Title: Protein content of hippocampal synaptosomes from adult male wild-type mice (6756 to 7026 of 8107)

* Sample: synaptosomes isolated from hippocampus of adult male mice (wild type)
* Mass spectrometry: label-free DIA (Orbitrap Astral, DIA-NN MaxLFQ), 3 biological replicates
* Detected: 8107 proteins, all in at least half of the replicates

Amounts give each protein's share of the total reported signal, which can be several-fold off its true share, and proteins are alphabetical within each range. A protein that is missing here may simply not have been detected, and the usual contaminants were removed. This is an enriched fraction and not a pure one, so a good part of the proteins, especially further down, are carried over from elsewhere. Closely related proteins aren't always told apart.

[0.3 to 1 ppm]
Gene,Annotated in
6330403K07Rik,
Actr8,nucleus and chromosome
Adck2,mitochondrion and membrane
Akap11,
Akap8,nucleus and nucleolus
Akr1b8,cytoplasm
Alg6,endoplasmic reticulum
Alkbh7,mitochondrion
Ambra1,endoplasmic reticulum and cytoplasm
Ankrd52,
Arhgap20,
Arhgap27,cytoplasm and membrane
Arhgef10l,cytoplasm
Arln,endoplasmic reticulum
Arrdc1,cell membrane
Asb3,cytoplasm
Atp11a,cell membrane and early endosome
Atp13a2,lysosome and late endosome membrane
B3galt2,Golgi
Bag3,nucleus and cytoplasm
Bbs4,cytoplasm and cytoskeleton
Bdnf,secreted
Bfar,endoplasmic reticulum
Bloc1s1,mitochondrion and cytoplasm
Brd3os,
C4b,secreted and cell surface
Ca5b,mitochondrion
Cabp1,
Cachd1,membrane
Calcrl,cell membrane
Capn15,
Casc3,cytoplasm and perinuclear region
Casp6,cytoplasm and nucleus
Casp9,
Cbr2,mitochondrion
Ccar1,cytoplasm and perinuclear region
Ccdc120,cytoplasm and cytoskeleton
Ccnh,nucleus
Ccser2,cytoplasm and cytoskeleton
Cd2bp2,cytoplasm and nucleus
Cd68,endosome membrane and lysosome
Cdk4,cytoplasm and nucleus
Celf6,nucleus and cytoplasm
Chka,cytoplasm and cytosol
Chpt1,Golgi
Cpsf2,nucleus
Crebbp,cytoplasm and nucleus
Cstf3,nucleus
Ctdsp1,nucleus
Cwc22,nucleus
Dchs1,cell membrane
Dhrs11,secreted
Dnaaf5,cytoplasm and cytoplasmic granule
Dnajc9,nucleus and cytoplasm
Dscam,cell membrane and cell projection
Dync2li1,cytoplasm and cell projection
Dyrk1b,nucleus and nucleolus
Dyrk2,cytoplasm and nucleus
Ece1,cell membrane
Edem3,endoplasmic reticulum
Edrf1,nucleus
Egln1,cytoplasm and nucleus
Eif2ak4,cytoplasm
Eps8l2,cytoplasm and cell projection
Exosc3,cytoplasm and nucleus
Exosc6,cytoplasm and nucleus
Exosc9,cytoplasm and nucleus
Fbxo27,
Fbxw9,
Fcgr3,cell membrane
Fgfr2,cell membrane and Golgi
Fitm2,endoplasmic reticulum
Fkbp9,endoplasmic reticulum
Foxj3,nucleus
Frmd4b,cytoplasm and cytoskeleton
Gar1,nucleus and nucleolus
Glrb,postsynaptic cell membrane and synapse
Gm29424,
Gnpnat1,Golgi and endosome membrane
Gpn1,cytoplasm and nucleus
Gramd4,mitochondrion and endoplasmic reticulum
Grb14,cytoplasm and endosome membrane
Gstm6,cytoplasm
Gstt2,cytoplasm and cytosol
Gtpbp4,nucleus and nucleolus
Hdac1,nucleus
Herc3,
Hk2,mitochondrion and cytoplasm
Hk3,
Hmgcr,endoplasmic reticulum and peroxisome
Htr1a,cell membrane and cell projection
Hypk,nucleus and cytoplasm
Ibtk,cytoplasm and membrane
Ift56,cell projection and cilium
Ift74,cell projection and cilium
Ighg1,
Il16,secreted and cytoplasm
Immp2l,mitochondrion
Inpp5e,cytoplasm and cytoskeleton
Ints11,nucleus and cytoplasm
Ipo8,cytoplasm and nucleus
Irs1,cytoplasm and nucleus
Itgb1bp1,nucleus and cytoplasm
Ivns1abp,cytoplasm and cytoskeleton
Iws1,nucleus
Jak2,endomembrane system and cytoplasm
Josd2,cytoplasm and cytosol
Kank1,cytoplasm and cell cortex
Kcnj12,membrane and cell membrane
Kcnk4,cell membrane and cell projection
Klhdc9,
Las1l,nucleus and nucleolus
Lbr,nucleus and cytoplasm
Ldlr,cell membrane and membrane
Lonrf2,
Lratd1,cytoplasm
Lrch3,cytoplasm
Lyar,nucleus and nucleolus
Man1c1,
Map3k9,
Mblac1,cytoplasm and cytosol
Mcrip2,cytoplasm and stress granule
Mettl1,nucleus
Mettl15,mitochondrion
Mfhas1,cytoplasm
Mief2,mitochondrion
Mif4gd,cytoplasm and nucleus
Mknk1,
Mpv17l2,membrane and mitochondrion
Msh6,nucleus and chromosome
Mthfd2l,mitochondrion
Mthfsl,
Mtmr4,early endosome membrane and recycling endosome membrane
Myoc,secreted and Golgi
Mzt2,cytoplasm and cytoskeleton
Ncor1,nucleus
Nell1,cytoplasm and nucleus
Nenf,secreted and extracellular space
Nfkb1,cytoplasm and nucleus
Nicn1,nucleus
Nkain3,cell membrane
Nob1,nucleus
Nosip,cytoplasm and nucleus
Notch1,cell membrane and late endosome membrane
Nrsn1,membrane and cell projection
Nuak1,nucleus and cytoplasm
Nup43,chromosome and centromere
Nup88,nucleus and nuclear pore complex
Nwd1,cytoplasm and cytosol
Nxf1,nucleus and nucleoplasm
Nxn,cytoplasm and cytosol
Ogfod2,
Oprm1,cell membrane and cell projection
Optn,cytoplasm and perinuclear region
Ormdl3,endoplasmic reticulum
Pabir1,nucleus and cytoplasm
Pak4,cytoplasm
Pan2,cytoplasm and p-body
Pan3,cytoplasm and p-body
Pcdhga10,
Pcdhgb6,
Pdzd2,
Pdzd4,cytoplasm and cell cortex
Pex13,peroxisome
Phlpp2,cytoplasm and membrane
Plat,secreted and extracellular space
Plekho1,cell membrane and nucleus
Plpp7,nucleus and endoplasmic reticulum
Polr2a,nucleus and cytoplasm
Polr2g,nucleus
Polr3b,nucleus and cytoplasm
Polr3h,nucleus
Ppig,nucleus
Ppp1r3d,
Ppp1r8,nucleus
Ppp2r1b,
Ppp4r2,cytoplasm and cytoskeleton
Pqbp1,nucleus and cytoplasmic granule
Prpf38b,nucleus
Prpf39,nucleus
Prpf40b,nucleus
Psmb10,cytoplasm and nucleus
Psmg4,
Pus1,nucleus and cytoplasm
Pxk,cytoplasm and cell membrane
Pxmp4,peroxisome
Qtrt2,cytoplasm and mitochondrion
R3hdm1,
Rad50,nucleus and chromosome
Rfc5,nucleus
Rgl1,
Rhbdd3,membrane
Rhbdl3,membrane
Rnf20,nucleus
Rnf41,
Rps4l,
Samd14,
Sap30bp,nucleus
Scaf8,nucleus
Scap,endoplasmic reticulum and Golgi
Scara3,endoplasmic reticulum and Golgi
Scgn,cytoplasm and secreted
Scube1,secreted and cell membrane
Scyl3,cytoplasm and Golgi
Sdk1,cell membrane and synapse
Sgf29,nucleus
Sh3bp5l,
Shc2,
Siah1a,cytoplasm and nucleus
Sidt2,lysosome and cell membrane
Sirt4,mitochondrion
Slain2,cytoplasm and cytoskeleton
Slc10a4,cell membrane
Slc16a3,cell membrane and basolateral cell membrane
Slc22a6,basolateral cell membrane and basal cell membrane
Slc2a6,lysosome
Slc35d1,endoplasmic reticulum
Slc38a10,membrane
Slc39a9,Golgi and cell membrane
Slc41a1,cell membrane and basolateral cell membrane
Slc41a3,mitochondrion
Slc5a5,cell membrane and cytoplasm
Smarcc1,nucleus and cytoplasm
Snrnp40,nucleus
Snrpc,nucleus
Snx24,cytoplasmic vesicle membrane
Sqle,microsome membrane and endoplasmic reticulum
Srsf11,
St3gal1,Golgi and secreted
St6galnac5,Golgi
Stag2,nucleus and chromosome
Sting1,endoplasmic reticulum and cytoplasm
Stk26,cytoplasm and Golgi
Stx3,membrane and photoreceptor inner segment
Suco,rough endoplasmic reticulum membrane
Sugct,mitochondrion
Sumf2,endoplasmic reticulum
Sytl5,membrane
Tctn3,membrane
Tgs1,cytoplasm and nucleus
Thada,
Tmbim1,membrane and lysosome
Tmem104,membrane
Tmem168,nucleus
Tmem185a,cell projection and dendrite
Tmem231,cell projection and cilium membrane
Tmem25,late endosome and lysosome
Tmem67,cell membrane and endoplasmic reticulum
Tmem88b,
Tp53bp2,cytoplasm and perinuclear region
Tpst1,Golgi
Trmt2a,cytoplasm and cytosol
Tspan6,membrane
Ttc17,cytoplasm and cell membrane
Ttc8,cytoplasm and cytoskeleton
Tubgcp6,cytoplasm and cytoskeleton
Tulp3,nucleus and cell membrane
Tut1,nucleus and nucleolus
Txnl4a,nucleus
Ugt1a6,microsome and endoplasmic reticulum
Uqcc3,mitochondrion
Uqcc5,mitochondrion
Usp6nl,Golgi and cytoplasmic vesicle
Vhl,cytoplasm and cell membrane
Xylb,
Ypel5,nucleus and cytoplasm
Zeb2,nucleus and chromosome
Zfand6,cytoplasm
Zgpat,nucleus
Zmym3,nucleus
Znhit2,